# Fam169a, Soluble lamin-associated protein of 75 kDa in Mus musculus

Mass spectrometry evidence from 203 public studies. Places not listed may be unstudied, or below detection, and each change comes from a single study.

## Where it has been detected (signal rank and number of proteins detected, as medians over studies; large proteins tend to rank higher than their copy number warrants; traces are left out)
- rod photoreceptors [rank 46 of 1100 (1 study)]
- cone photoreceptors [rank 100 of 1100 (1 study)]
- retina [rank 170 of 3000 (16 studies, middle half 160 to 330)]
- neural retina [rank 360 of 6200 (2 studies, 310 to 400)]
- forebrain excitatory neurons [rank 520 of 4700 (1 study)]
- cornea [rank 320 of 1000 (2 studies, 240 to 400)]
- dentate gyrus granule cell layer [rank 880 of 3700 (1 study)]
- cornea (Mus musculus with Homo sapiens) [rank 440 of 830 (1 study)]
- hippocampal CA pyramidal cell layer [rank 1000 of 3800 (1 study)]
- dentate gyrus [rank 1400 of 4700 (1 study)]
- hypothalamus [rank 1700 of 6200 (6 studies, 1000 to 2400)]
- embryonic stem cells [rank 1600 of 4900 (26 studies, middle half 1000 to 2200)]
- lens fiber cells [rank 1100 of 2300 (1 study)]
- primary neurons [rank 2300 of 9200 (1 study)]
- spermatocytes [rank 2000 of 7000 (1 study)]
- pluripotent stem cells [rank 2100 of 7000 (1 study)]
- pancreatic islets [rank 2200 of 7200 (4 studies, 1700 to 2600)]
- midbrain [rank 1900 of 5100 (1 study)]
- inhibitory forebrain neurons [rank 1600 of 3800 (1 study)]
- CGR8 cells [rank 2100 of 6000 (1 study)]
- cerebral cortex [rank 1900 of 5000 (13 studies, middle half 1700 to 2200)]
- round spermatids [rank 2200 of 6100 (2 studies, 2000 to 2300)]
- lens [rank 1500 of 3100 (2 studies, 1100 to 2000)]
- astrocytes [rank 2200 of 6200 (1 study)]
- cortex [rank 1800 of 4200 (3 studies, 1700 to 2400)]
- thalamus [rank 2700 of 8800 (1 study)]
- spermatogonia [rank 2200 of 5900 (2 studies, 2000 to 2500)]
- cortical neurons (Mus musculus with West Nile virus) [rank 2000 of 4800 (1 study)]
- olfactory bulb [rank 1700 of 3200 (2 studies, 1300 to 2100)]
- hippocampal neurons [rank 2500 of 7300 (2 studies, 2300 to 2800)]
- prefrontal cortex [rank 2200 of 5600 (4 studies, 1900 to 2800)]
- testis [rank 2500 of 6600 (6 studies, 1100 to 4000)]
- gastruloids [rank 2200 of 5000 (1 study)]
- frontal cortex [rank 2100 of 4200 (1 study)]
- cerebellum [rank 2500 of 6000 (3 studies, 2100 to 2800)]
- hippocampus [rank 2200 of 4800 (27 studies, middle half 1900 to 2500)]
- nucleus accumbens [rank 2400 of 5400 (1 study)]
- brain [rank 2500 of 5600 (33 studies, middle half 2000 to 2800)]
- cortical neurons [rank 2600 of 5800 (6 studies, 1900 to 4100)]
- Neuro-2a cells [rank 2600 of 5500 (2 studies, 2400 to 2800)]
- brainstem [rank 2500 of 5000 (2 studies, 1900 to 3100)]
- corpus callosum [rank 2600 of 5100 (2 studies, 2300 to 2900)]
- ventral tegmental area [rank 2100 of 3200 (1 study)]
- striatum [rank 2800 of 5400 (6 studies, 2100 to 3500)]
- cortico-hippocampal neurons [rank 2400 of 3800 (1 study)]
- dorsal root ganglion [rank 3500 of 7900 (3 studies, 1500 to 3600)]
- spinal cord [rank 3000 of 5300 (2 studies, 2100 to 3800)]
- embryo [rank 3100 of 5700 (1 study)]
- retinal progenitor cells [rank 2900 of 4700 (1 study)]
- NSC-34 cells [rank 3500 of 6300 (1 study)]
- cultured hippocampal neurons [rank 3000 of 4400 (1 study)]
- posterior presomitic mesoderm [rank 4000 of 7400 (1 study)]
- ovary [rank 3700 of 5900 (1 study)]
- cardiac outflow tract [rank 4000 of 6200 (1 study)]
- anterior presomitic mesoderm [rank 4600 of 7500 (1 study)]
- somites [rank 4800 of 7500 (1 study)]
- forebrain [rank 4900 of 7600 (1 study)]

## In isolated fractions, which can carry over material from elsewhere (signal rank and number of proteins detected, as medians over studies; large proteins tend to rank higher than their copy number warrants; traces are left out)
- retina outer nuclear layer, outer nuclear layer [rank 78 of 3200 (1 study)]
- retina, membranes [rank 310 of 2600 (2 studies, 150 to 470)]
- brain, nucleus [rank 370 of 3100 (1 study)]
- retina photoreceptor segments, photoreceptor segments [rank 490 of 3000 (1 study)]
- embryonic stem cells, chromatin [rank 560 of 3400 (4 studies, 230 to 780)]
- stem cells, chromatin [rank 810 of 4600 (1 study)]
- embryonic stem cells, cytosol [rank 790 of 3300 (1 study)]
- early differentiated embryonic stem cells, chromatin [rank 930 of 4200 (1 study)]
- epiblast stem cells, chromatin [rank 940 of 4000 (1 study)]
- cerebral cortex, cytosol [rank 1400 of 8200 (1 study)]
- hippocampus, cytosol [rank 1500 of 7800 (1 study)]
- embryonic stem cells, nucleus [rank 1500 of 6700 (1 study)]

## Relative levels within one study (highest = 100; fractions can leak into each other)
- brain 100, liver 17, kidney 13
- brain 100, kidney 13, liver 13
- brain 100
- sciatic nerve 100, dorsal root ganglion 82, dorsal spinal cord 73
- rod photoreceptors 100, cone photoreceptors 53, retina 18

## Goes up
- single pre-implantation mouse embryos; mTOR inhibitor (5 days) vs normal E4.5: 1.8× (n=4)
- mouse E14Tg2a embryonic stem cells; epiblast-like stem cells (72 h) vs 2iL ground state: 2.2× (n=3)
- mouse E14Tg2a embryonic stem cells; 2iL to serum/LIF for 3 days vs 2iL: 2.2× (n=3)
- mouse E14Tg2a embryonic stem cells; 2iL to serum/LIF for 7 days vs 2iL: 2× (n=3)
- mouse E14Tg2a embryonic stem cells; CHIR99021 only (PD0325901 withdrawn) for 3 days vs 2iL: 1.9× (n=3)
- epiblast-like cells differentiated for 48 h from mouse J1 embryonic stem cells vs naive mouse J1 embryonic stem cells cultured in 2i/LIF; epiblast-like cells (48 h differentiation) vs naive embryonic stem cells, both wild type: 1.7× (n=3)
- neural stem cells differentiated in culture from mouse E14 embryonic stem cells; Mettl9 knockout vs wild type: 1.8× (n=3)

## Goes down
- chromatin purified by SPACE from 46C mouse embryonic stem cells; 2i + LIF medium vs serum + LIF medium: 1.5× (n=2)
- 46C mouse embryonic stem cells; 2i + LIF medium vs serum + LIF medium: 2.2× (n=2)
- mouse embryonic stem cell-derived gastruloids; 120 h vs 0 h: 1.9× (n=3)
- pancreatic islets of female mice; beta-cell Vps41 knockout vs floxed control: 1.5× (n=3)
- retinas of young adult C57BL/6J mice raised in the dark until P28 then in cyclic light; rd10 retinal degeneration vs wild type: 1.8× (n=6)
- right ventricle of mice; Pkp2 conditional knockout vs control: 1.3× (n=5)

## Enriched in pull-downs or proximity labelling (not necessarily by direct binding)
- BioID streptavidin pull-downs from cultured mouse cortical neurons; MECP2 BioID pull-down vs luciferase BioID control: 3.6× (n=3)
- streptavidin pull-downs of nuclear lysates from mouse embryonic stem cells expressing BASU-tagged constructs; CBX1 reader-BASU pull-down vs nuclear BASU alone: 2.7× (n=4)
- streptavidin pull-downs of nuclear lysates from mouse embryonic stem cells expressing BASU-tagged constructs; CBX7 reader-BASU pull-down vs nuclear BASU alone: 3.2× (n=4)

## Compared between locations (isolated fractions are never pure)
- Mus musculus brain; pericentric heterochromatin vs whole nuclei, brain: 31× lower (n=3)
- Mus musculus; GFP-positive interneurons vs GFP-negative cells, both from sham mice: 3× higher (n=6)
- Mus musculus; GFP-positive interneurons vs GFP-negative cells, both sham: 4.2× higher (n=6)
- FACS-sorted cells from mouse embryonic stem cell-derived gastruloids; BFP-positive vs reporter-negative cells: 1.7× higher (n=3)
- Mus musculus; hippocampus vs cerebral cortex: 1.7× lower (n=16)
- Mus musculus; kidney vs brain: 7.8× lower (n=2)
- Mus musculus; kidney vs brain: 7.7× lower (n=2)
- Mus musculus; liver vs brain: 6× lower (n=2)
- Mus musculus; liver vs brain: 7.9× lower (n=2)
- Mus musculus; outer nuclear layer vs photoreceptor segments, in control mice: 6.8× higher (n=6)

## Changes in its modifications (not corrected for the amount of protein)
- S328 phosphorylation (Q5XG69): hippocampus of adult male C57BL/6N mice; pilocarpine-induced status epilepticus vs mock treatment, both 4 h after, diazepam given to both: 1.7× lower (n=4)
- S359 phosphorylation (Q5XG69): mouse embryonic stem cells (E14TG2a) differentiated towards epiblast-like cells; 24 h of epiblast-like cell induction vs untreated: 4× higher (n=4)
- S359 phosphorylation (Q5XG69): mouse embryonic stem cells (E14TG2a) differentiated towards epiblast-like cells; 72 h of epiblast-like cell induction vs untreated: 2.3× higher (n=4)
- S359 phosphorylation (Q5XG69): mouse embryonic stem cells grown in SILAC medium; etoposide (0.5 µM, 4 h) vs untreated: 1.8× lower (n=2)
- S376 phosphorylation (Q5XG69): hippocampus of adult male C57BL/6N mice; pilocarpine-induced status epilepticus vs mock treatment, both 4 h after, diazepam given to both: 1.8× lower (n=4)
- S499 phosphorylation (Q5XG69): hippocampus of adult male C57BL/6N mice; pilocarpine-induced status epilepticus vs mock treatment, both 4 h after, diazepam given to both: 2.3× higher (n=4)
- S512 phosphorylation (Q5XG69): mouse embryonic stem cells grown in SILAC medium; etoposide (0.5 µM, 4 h) vs untreated: 1.5× lower (n=2)
- S512 phosphorylation (Q5XG69): Erk1-knockout, Erk2-null mouse embryonic stem cells expressing analogue-sensitive Erk2 Q103A and inducible cRAF-ErT2; 4OHT induction of cRAF-ErT2 (2 h) vs non-induced, both with DMSO: 1.7× higher (n=3)
- S512 phosphorylation (Q5XG69): Erk1-knockout, Erk2-null mouse embryonic stem cells expressing analogue-sensitive Erk2 Q103A and inducible cRAF-ErT2; 1-NM-PP1 vs DMSO pretreatment, both with 4OHT induction: 1.7× lower (n=3)
- S512 phosphorylation (Q5XG69): hippocampus of adult male C57BL/6N mice; pilocarpine-induced status epilepticus vs mock treatment, both 4 h after, diazepam given to both: 2.3× higher (n=4)
- S614 phosphorylation (Q5XG69): cortex of 4-6 week-old mice; TrkC D240A;D242A knock-in vs wild type: 1.3× lower (n=4)
- T320 phosphorylation (Q5XG69): mouse embryonic stem cells grown in SILAC medium; etoposide (0.5 µM, 4 h) vs untreated: 2.5× lower (n=2)
- T358 phosphorylation (Q5XG69): hippocampus of adult male C57BL/6N mice; pilocarpine-induced status epilepticus vs mock treatment, both 4 h after, diazepam given to both: 3.9× higher (n=4)